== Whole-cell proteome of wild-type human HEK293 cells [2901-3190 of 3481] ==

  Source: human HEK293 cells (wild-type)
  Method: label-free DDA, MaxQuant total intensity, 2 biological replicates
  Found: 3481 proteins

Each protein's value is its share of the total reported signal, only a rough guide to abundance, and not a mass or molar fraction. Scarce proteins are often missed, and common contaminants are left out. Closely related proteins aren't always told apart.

  OSBPL3 – Oxysterol-binding protein-related protein 3 — 6 ppm
  RIOX2 – Ribosomal oxygenase 2 — 6 ppm
  YES1 – Tyrosine-protein kinase Yes — 6 ppm
  MRPL43 – Large ribosomal subunit protein mL43 — 6 ppm
  DNAAF10 – Dynein axonemal assembly factor 10 — 5.9 ppm
  MICALL1 – MICAL-like protein 1 — 5.9 ppm
  MCU – Calcium uniporter protein, mitochondrial — 5.9 ppm
  TP53BP1 – TP53-binding protein 1 — 5.9 ppm
  SKP2 – S-phase kinase-associated protein 2 — 5.9 ppm
  PPIE – Peptidyl-prolyl cis-trans isomerase E — 5.9 ppm
  KIF23 – Kinesin-like protein KIF23 — 5.9 ppm
  PLPBP – Pyridoxal phosphate homeostasis protein — 5.9 ppm
  DDX56 – Probable ATP-dependent RNA helicase DDX56 — 5.9 ppm
  NUDT9 – ADP-ribose pyrophosphatase, mitochondrial — 5.9 ppm
  RAB5B – Ras-related protein Rab-5B — 5.9 ppm
  OSBPL11 – Oxysterol-binding protein-related protein 11 — 5.9 ppm
  MRPL52 – Large ribosomal subunit protein mL52 — 5.9 ppm
  HTRA2 – Serine protease HTRA2, mitochondrial — 5.9 ppm
  HGH1 – Protein HGH1 homolog — 5.8 ppm
  METTL13 – eEF1A lysine and N-terminal methyltransferase — 5.8 ppm
  ANXA3 – Annexin A3 — 5.8 ppm
  WDR41 – WD repeat-containing protein 41 — 5.8 ppm
  AP2S1 – AP-2 complex subunit sigma — 5.8 ppm
  BSDC1 – BSD domain-containing protein 1 — 5.8 ppm
  PDIA5 – Protein disulfide-isomerase A5 — 5.8 ppm
  HCCS – Holocytochrome c-type synthase — 5.8 ppm
  CTNNAL1 – Alpha-catulin — 5.8 ppm
  HLA-C/HLA-H/HLA-A/… – HLA class I histocompatibility antigen, C alpha chain — 5.8 ppm
  NUCB1 – Nucleobindin-1 — 5.8 ppm
  DICER1 – Endoribonuclease Dicer — 5.7 ppm
  ABHD14B – Putative protein-lysine deacylase ABHD14B — 5.7 ppm
  MTHFS – 5-formyltetrahydrofolate cyclo-ligase — 5.7 ppm
  PIP4K2B – Phosphatidylinositol 5-phosphate 4-kinase type-2 beta — 5.7 ppm
  PAXBP1 – PAX3- and PAX7-binding protein 1 — 5.7 ppm
  OGFOD1 – Prolyl 3-hydroxylase OGFOD1 — 5.7 ppm
  FAH – Fumarylacetoacetase — 5.6 ppm
  RAB22A/RAB31 – Ras-related protein Rab-22A — 5.6 ppm
  MAP4K4/MINK1/TNIK – Mitogen-activated protein kinase kinase kinase kinase 4 — 5.6 ppm
  F11R – Junctional adhesion molecule A — 5.6 ppm
  RWDD4 – RWD domain-containing protein 4 — 5.6 ppm
  IRGQ – Immunity-related GTPase family Q protein — 5.6 ppm
  RHEB – GTP-binding protein Rheb — 5.6 ppm
  ETNK1 – Ethanolamine kinase 1 — 5.6 ppm
  PPM1B – Protein phosphatase 1B — 5.6 ppm
  TOLLIP – Toll-interacting protein — 5.6 ppm
  HIP1R – Huntingtin-interacting protein 1-related protein — 5.6 ppm
  WIZ – Protein Wiz — 5.6 ppm
  ABHD12 – Lysophosphatidylserine lipase ABHD12 — 5.6 ppm
  NABP2 – SOSS complex subunit B1 — 5.5 ppm
  VPS33A – Vacuolar protein sorting-associated protein 33A — 5.5 ppm
  HMOX1 – Heme oxygenase 1 — 5.5 ppm
  SMYD5 – Protein-lysine N-trimethyltransferase SMYD5 — 5.5 ppm
  PTK7 – Inactive tyrosine-protein kinase 7 — 5.5 ppm
  NGLY1 – Peptide-N(4)-(N-acetyl-beta-glucosaminyl)asparagine amidase — 5.5 ppm
  MYO1D – Unconventional myosin-Id — 5.5 ppm
  SGPL1 – Sphingosine-1-phosphate lyase 1 — 5.5 ppm
  TPRKB – EKC/KEOPS complex subunit TPRKB — 5.5 ppm
  INPP1 – Inositol polyphosphate 1-phosphatase — 5.4 ppm
  CDC16 – Cell division cycle protein 16 homolog — 5.4 ppm
  SDHC – Succinate dehydrogenase cytochrome b560 subunit, mitochondrial — 5.4 ppm
  GNAI1 – Guanine nucleotide-binding protein G(i) subunit alpha-1 — 5.4 ppm
  GPT2 – Alanine aminotransferase 2 — 5.4 ppm
  BLOC1S2 – Biogenesis of lysosome-related organelles complex 1 subunit 2 — 5.4 ppm
  LYPLAL1 – Lysophospholipase-like protein 1 — 5.4 ppm
  NOM1 – Nucleolar MIF4G domain-containing protein 1 — 5.4 ppm
  EPM2AIP1 – EPM2A-interacting protein 1 — 5.4 ppm
  HERC5 – E3 ISG15--protein ligase HERC5 — 5.3 ppm
  DST – Dystonin — 5.3 ppm
  NVL – Nuclear valosin-containing protein-like — 5.3 ppm
  LMCD1 – LIM and cysteine-rich domains protein 1 — 5.3 ppm
  PTDSS2 – Phosphatidylserine synthase 2 — 5.3 ppm
  C17orf75 – Protein Njmu-R1 — 5.3 ppm
  YY1/YY2/ZFP42 – Transcriptional repressor protein YY1 — 5.2 ppm
  ZNHIT2 – Zinc finger HIT domain-containing protein 2 — 5.2 ppm
  MZT2B – Mitotic-spindle organizing protein 2B — 5.2 ppm
  PAWR – PRKC apoptosis WT1 regulator protein — 5.2 ppm
  NT5C – 5'(3')-deoxyribonucleotidase, cytosolic type — 5.2 ppm
  HDAC6 – Protein deacetylase HDAC6 — 5.2 ppm
  TTC4 – Tetratricopeptide repeat protein 4 — 5.2 ppm
  WDFY1 – WD repeat and FYVE domain-containing protein 1 — 5.1 ppm
  STX8 – Syntaxin-8 — 5.1 ppm
  EED – Polycomb protein EED — 5.1 ppm
  VPS16 – Vacuolar protein sorting-associated protein 16 homolog — 5.1 ppm
  PPP2R5C – Serine/threonine-protein phosphatase 2A 56 kDa regulatory subunit gamma isoform — 5.1 ppm
  BAIAP2 – BAR/IMD domain-containing adapter protein 2 — 5.1 ppm
  MRPL15 – Large ribosomal subunit protein uL15m — 5.1 ppm
  FBXO22 – F-box only protein 22 — 5.1 ppm
  PLOD2 – Procollagen-lysine,2-oxoglutarate 5-dioxygenase 2 — 5.1 ppm
  CERT1 – Ceramide transfer protein — 5.1 ppm
  ATP6AP1 – V-type proton ATPase subunit S1 — 5.1 ppm
  GOLGA3 – Golgin subfamily A member 3 — 5.1 ppm
  CRTAP – Cartilage-associated protein — 5 ppm
  UTP6 – U3 small nucleolar RNA-associated protein 6 homolog — 5 ppm
  ARHGEF1 – Rho guanine nucleotide exchange factor 1 — 5 ppm
  TAX1BP3 – Tax1-binding protein 3 — 5 ppm
  MYO1B – Unconventional myosin-Ib — 5 ppm
  SNTB2 – Beta-2-syntrophin — 5 ppm
  ACAA1 – 3-ketoacyl-CoA thiolase, peroxisomal — 5 ppm
  KNTC1 – Kinetochore-associated protein 1 — 5 ppm
  NUDT15 – Nucleotide triphosphate diphosphatase NUDT15 — 4.9 ppm
  ARIH2 – E3 ubiquitin-protein ligase ARIH2 — 4.9 ppm
  SEC24A – Protein transport protein Sec24A — 4.9 ppm
  LIG3 – DNA ligase 3 — 4.9 ppm
  GFER – FAD-linked sulfhydryl oxidase ALR — 4.9 ppm
  SCFD1 – Sec1 family domain-containing protein 1 — 4.9 ppm
  AURKB – Aurora kinase B — 4.9 ppm
  SYNE2 – Nesprin-2 — 4.8 ppm
  NCKIPSD – NCK-interacting protein with SH3 domain — 4.8 ppm
  STRN4 – Striatin-4 — 4.8 ppm
  TIMM23/TIMM23B – Mitochondrial import inner membrane translocase subunit Tim23 — 4.8 ppm
  UFL1 – E3 UFM1-protein ligase 1 — 4.8 ppm
  MRPS25 – Small ribosomal subunit protein mS25 — 4.8 ppm
  SPG21 – Maspardin — 4.8 ppm
  CNPY3 – Protein canopy homolog 3 — 4.8 ppm
  FBXO3 – F-box only protein 3 — 4.8 ppm
  PDCD2L – Programmed cell death protein 2-like — 4.7 ppm
  MED25 – Mediator of RNA polymerase II transcription subunit 25 — 4.7 ppm
  NDUFS4 – NADH dehydrogenase [ubiquinone] iron-sulfur protein 4, mitochondrial — 4.7 ppm
  PLEKHA5 – Pleckstrin homology domain-containing family A member 5 — 4.7 ppm
  CHMP3 – Charged multivesicular body protein 3 — 4.7 ppm
  NDUFAF3 – NADH dehydrogenase [ubiquinone] 1 alpha subcomplex assembly factor 3 — 4.7 ppm
  TPPP – Tubulin polymerization-promoting protein — 4.7 ppm
  SCML2 – Sex comb on midleg-like protein 2 — 4.6 ppm
  LCLAT1 – Lysocardiolipin acyltransferase 1 — 4.6 ppm
  RSRC2 – Arginine/serine-rich coiled-coil protein 2 — 4.6 ppm
  SEC61A1 – Protein transport protein Sec61 subunit alpha isoform 1 — 4.6 ppm
  UQCC1 – Ubiquinol-cytochrome c reductase complex assembly factor 1 — 4.6 ppm
  GLB1 – Beta-galactosidase — 4.6 ppm
  ARMC1 – Armadillo repeat-containing protein 1 — 4.6 ppm
  PEX3 – Peroxisomal biogenesis factor 3 — 4.6 ppm
  TOR1A – Torsin-1A — 4.5 ppm
  GTF2H1 – General transcription factor IIH subunit 1 — 4.5 ppm
  UBE2R2 – Ubiquitin-conjugating enzyme E2 R2 — 4.5 ppm
  MSI2 – RNA-binding protein Musashi homolog 2 — 4.5 ppm
  PNPLA6 – Patatin-like phospholipase domain-containing protein 6 — 4.5 ppm
  OTULIN – Ubiquitin thioesterase otulin — 4.5 ppm
  FHOD1 – FH1/FH2 domain-containing protein 1 — 4.4 ppm
  NME3 – Nucleoside diphosphate kinase 3 — 4.4 ppm
  ADAMTS1/ADAMTS15 – A disintegrin and metalloproteinase with thrombospondin motifs 1 — 4.4 ppm
  MARK2/MARK4/MARK3/… – Serine/threonine-protein kinase MARK2 — 4.4 ppm
  HABP4 – Intracellular hyaluronan-binding protein 4 — 4.4 ppm
  MAP2K3 – Dual specificity mitogen-activated protein kinase kinase 3 — 4.4 ppm
  ELOA – Elongin-A — 4.4 ppm
  FLAD1 – FAD synthase — 4.4 ppm
  CNOT8 – CCR4-NOT transcription complex subunit 8 — 4.4 ppm
  PHF2 – Lysine-specific demethylase PHF2 — 4.4 ppm
  MINPP1 – Multiple inositol polyphosphate phosphatase 1 — 4.3 ppm
  ARMC10 – Armadillo repeat-containing protein 10 — 4.3 ppm
  SUPT7L – STAGA complex 65 subunit gamma — 4.3 ppm
  CASP6 – Caspase-6 — 4.3 ppm
  CDK16 – Cyclin-dependent kinase 16 — 4.3 ppm
  PCID2 – PCI domain-containing protein 2 — 4.3 ppm
  RFK – Riboflavin kinase — 4.3 ppm
  STAU2 – Double-stranded RNA-binding protein Staufen homolog 2 — 4.3 ppm
  NT5DC3 – 5'-nucleotidase domain-containing protein 3 — 4.3 ppm
  POLR3A – DNA-directed RNA polymerase III subunit RPC1 — 4.3 ppm
  HOOK1 – Protein Hook homolog 1 — 4.3 ppm
  FOXK1 – Forkhead box protein K1 — 4.2 ppm
  FRG1 – Protein FRG1 — 4.2 ppm
  RBM19 – Probable RNA-binding protein 19 — 4.2 ppm
  POLD2 – DNA polymerase delta subunit 2 — 4.2 ppm
  RPP30 – Ribonuclease P protein subunit p30 — 4.2 ppm
  JMJD6 – Bifunctional arginine demethylase and lysyl-hydroxylase JMJD6 — 4.2 ppm
  SMC6 – Structural maintenance of chromosomes protein 6 — 4.2 ppm
  GCFC2 – Intron Large complex component GCFC2 — 4.2 ppm
  DLGAP5 – Disks large-associated protein 5 — 4.2 ppm
  ARL8A/ARL8B – ADP-ribosylation factor-like protein 8A — 4.2 ppm
  ZNF318 – Zinc finger protein 318 — 4.2 ppm
  AAR2 – Protein AAR2 homolog — 4.2 ppm
  RCOR3 – REST corepressor 3 — 4.1 ppm
  EPB41 – Protein 4.1 — 4.1 ppm
  VPS51 – Vacuolar protein sorting-associated protein 51 homolog — 4.1 ppm
  RAP1A – Ras-related protein Rap-1A — 4.1 ppm
  RNF14 – E3 ubiquitin-protein ligase RNF14 — 4.1 ppm
  ALKBH5 – RNA demethylase ALKBH5 — 4.1 ppm
  ZNF185 – Zinc finger protein 185 — 4.1 ppm
  CHD1L – Chromodomain-helicase-DNA-binding protein 1-like — 4.1 ppm
  POLR1B – DNA-directed RNA polymerase I subunit RPA2 — 4.1 ppm
  WDR6 – tRNA (34-2'-O)-methyltransferase regulator WDR6 — 4.1 ppm
  CDC23 – Cell division cycle protein 23 homolog — 4.1 ppm
  RBM12B – RNA-binding protein 12B — 4 ppm
  NECTIN2 – Nectin-2 — 4 ppm
  TATDN1 – Deoxyribonuclease TATDN1 — 4 ppm
  DNAJC11 – DnaJ homolog subfamily C member 11 — 4 ppm
  GIT1 – ARF GTPase-activating protein GIT1 — 4 ppm
  UBE2T – Ubiquitin-conjugating enzyme E2 T — 4 ppm
  CHAC2 – Glutathione-specific gamma-glutamylcyclotransferase 2 — 4 ppm
  CDIPT – CDP-diacylglycerol--inositol 3-phosphatidyltransferase — 4 ppm
  KCNAB2 – Voltage-gated potassium channel subunit beta-2 — 4 ppm
  ARPP19 – cAMP-regulated phosphoprotein 19 — 3.9 ppm
  GTF2B – Transcription initiation factor IIB — 3.9 ppm
  ATRX – Transcriptional regulator ATRX — 3.9 ppm
  AARSD1 – Alanyl-tRNA editing protein Aarsd1 — 3.9 ppm
  MAK16 – Protein MAK16 homolog — 3.9 ppm
  MAD1L1 – Mitotic spindle assembly checkpoint protein MAD1 — 3.9 ppm
  VPS37B – Vacuolar protein sorting-associated protein 37B — 3.9 ppm
  XRCC1 – DNA repair protein XRCC1 — 3.9 ppm
  HS2ST1 – Heparan sulfate 2-O-sulfotransferase 1 — 3.9 ppm
  TBK1 – Serine/threonine-protein kinase TBK1 — 3.9 ppm
  CETN3 – Centrin-3 — 3.9 ppm
  SCPEP1 – Retinoid-inducible serine carboxypeptidase — 3.8 ppm
  ARHGEF7 – Rho guanine nucleotide exchange factor 7 — 3.8 ppm
  EPHB4/EPHB3 – Ephrin type-B receptor 4 — 3.8 ppm
  RABGGTB – Geranylgeranyl transferase type-2 subunit beta — 3.8 ppm
  RILPL1/RILPL2 – RILP-like protein 1 — 3.8 ppm
  ARID3A/ARID3C – AT-rich interactive domain-containing protein 3A — 3.8 ppm
  GUK1 – Guanylate kinase — 3.8 ppm
  STX16 – Syntaxin-16 — 3.8 ppm
  PCGF6 – Polycomb group RING finger protein 6 — 3.8 ppm
  ZFYVE16 – Zinc finger FYVE domain-containing protein 16 — 3.7 ppm
  FSD1 – Fibronectin type III and SPRY domain-containing protein 1 — 3.7 ppm
  GOLPH3L – Golgi phosphoprotein 3-like — 3.7 ppm
  ATPAF2 – ATP synthase mitochondrial F1 complex assembly factor 2 — 3.7 ppm
  PRPF39 – Pre-mRNA-processing factor 39 — 3.7 ppm
  POMK – Protein O-mannose kinase — 3.7 ppm
  NAPG – Gamma-soluble NSF attachment protein — 3.7 ppm
  TCP11L1 – T-complex protein 11-like protein 1 — 3.7 ppm
  FAR1 – Fatty acyl-CoA reductase 1 — 3.7 ppm
  ZC3H13 – Zinc finger CCCH domain-containing protein 13 — 3.7 ppm
  SMARCD3/SMARCD1 – SWI/SNF-related matrix-associated actin-dependent regulator of chromatin subfamily D member 3 — 3.6 ppm
  EEFSEC – Selenocysteine-specific elongation factor — 3.6 ppm
  IQGAP2 – Ras GTPase-activating-like protein IQGAP2 — 3.6 ppm
  DBT – Lipoamide acyltransferase component of branched-chain alpha-keto acid dehydrogenase complex, mitochondrial — 3.6 ppm
  ABCC1 – Multidrug resistance-associated protein 1 — 3.6 ppm
  ATP2C1 – Calcium-transporting ATPase type 2C member 1 — 3.6 ppm
  FAM91A1 – Protein FAM91A1 — 3.6 ppm
  FAM118B – Protein FAM118B — 3.6 ppm
  LPP – Lipoma-preferred partner — 3.6 ppm
  BAG4 – BAG family molecular chaperone regulator 4 — 3.6 ppm
  GAK – Cyclin-G-associated kinase — 3.6 ppm
  CDC45 – Cell division control protein 45 homolog — 3.5 ppm
  MYO1C – Unconventional myosin-Ic — 3.5 ppm
  XPC – DNA repair protein complementing XP-C cells — 3.5 ppm
  CRELD2 – Protein disulfide isomerase CRELD2 — 3.5 ppm
  BABAM2 – BRISC and BRCA1-A complex member 2 — 3.5 ppm
  TRIO – Triple functional domain protein — 3.5 ppm
  NEDD4L – E3 ubiquitin-protein ligase NEDD4-like — 3.5 ppm
  HIF1AN – Hypoxia-inducible factor 1-alpha inhibitor — 3.5 ppm
  RNF181 – E3 ubiquitin-protein ligase RNF181 — 3.5 ppm
  LHPP – Phospholysine phosphohistidine inorganic pyrophosphate phosphatase — 3.5 ppm
  DUS1L – tRNA-dihydrouridine(16/17) synthase [NAD(P)(+)]-like — 3.5 ppm
  NME4 – Nucleoside diphosphate kinase, mitochondrial — 3.4 ppm
  TIPIN – TIMELESS-interacting protein — 3.4 ppm
  MIOS – GATOR2 complex protein MIOS — 3.4 ppm
  USP8 – Ubiquitin carboxyl-terminal hydrolase 8 — 3.4 ppm
  ANAPC4 – Anaphase-promoting complex subunit 4 — 3.4 ppm
  RAD18 – E3 ubiquitin-protein ligase RAD18 — 3.4 ppm
  CAV1 – Caveolin-1 — 3.4 ppm
  UBAC2 – Ubiquitin-associated domain-containing protein 2 — 3.4 ppm
  LAMTOR2 – Ragulator complex protein LAMTOR2 — 3.4 ppm
  STX6 – Syntaxin-6 — 3.3 ppm
  RRAGA/RRAGB – Ras-related GTP-binding protein A — 3.3 ppm
  TMX4 – Thioredoxin-related transmembrane protein 4 — 3.3 ppm
  NUDT4/NUDT4B – Diphosphoinositol polyphosphate phosphohydrolase 2 — 3.3 ppm
  DNM3 – Dynamin-3 — 3.3 ppm
  GPR89B/GPR89A – Golgi pH regulator B — 3.3 ppm
  ANAPC1 – Anaphase-promoting complex subunit 1 — 3.3 ppm
  KGD4 – Alpha-ketoglutarate dehydrogenase component 4 — 3.3 ppm
  NHEJ1 – Non-homologous end-joining factor 1 — 3.3 ppm
  WDR43 – WD repeat-containing protein 43 — 3.3 ppm
  RADX – RPA-related protein RADX — 3.3 ppm
  KIF2C – Kinesin-like protein KIF2C — 3.2 ppm
  INTS2 – Integrator complex subunit 2 — 3.2 ppm
  PAAF1 – Proteasomal ATPase-associated factor 1 — 3.2 ppm
  CCDC74A/CCDC74B – Coiled-coil domain-containing protein 74A — 3.2 ppm
  RBMXL1 – RNA binding motif protein, X-linked-like-1 — 3.2 ppm
  MSTO1 – Protein misato homolog 1 — 3.2 ppm
  ABAT – 4-aminobutyrate aminotransferase, mitochondrial — 3.2 ppm
  GPN3 – GPN-loop GTPase 3 — 3.2 ppm
  TCEAL4 – Transcription elongation factor A protein-like 4 — 3.2 ppm
  TM9SF4 – Transmembrane 9 superfamily member 4 — 3.2 ppm
  BDH2 – Dehydrogenase/reductase SDR family member 6 — 3.2 ppm
  ORC5 – Origin recognition complex subunit 5 — 3.1 ppm
  DPP9 – Dipeptidyl peptidase 9 — 3.1 ppm
  DCAF13 – DDB1- and CUL4-associated factor 13 — 3.1 ppm
  APAF1 – Apoptotic protease-activating factor 1 — 3.1 ppm
  MRPL50 – Large ribosomal subunit protein mL50 — 3.1 ppm
  NCK1 – SH2/SH3 adapter protein NCK1 — 3.1 ppm
  SETD7 – Histone-lysine N-methyltransferase SETD7 — 3.1 ppm
  ERCC4 – DNA repair endonuclease XPF — 3.1 ppm
  ENTR1 – Endosome-associated-trafficking regulator 1 — 3.1 ppm
  FBXO44 – F-box only protein 44 — 3.1 ppm
  DIP2B – Disco-interacting protein 2 homolog B — 3 ppm
  TRIM24 – Transcription intermediary factor 1-alpha — 3 ppm
  GNA11/GNA14 – Guanine nucleotide-binding protein subunit alpha-11 — 3 ppm
  NFXL1 – NF-X1-type zinc finger protein NFXL1 — 3 ppm
  OFD1 – Centriole and centriolar satellite protein OFD1 — 3 ppm
  KRR1 – KRR1 small subunit processome component homolog — 3 ppm
  SPTLC2 – Serine palmitoyltransferase 2 — 3 ppm
  ABCB10 – ATP-binding cassette sub-family B member 10, mitochondrial — 3 ppm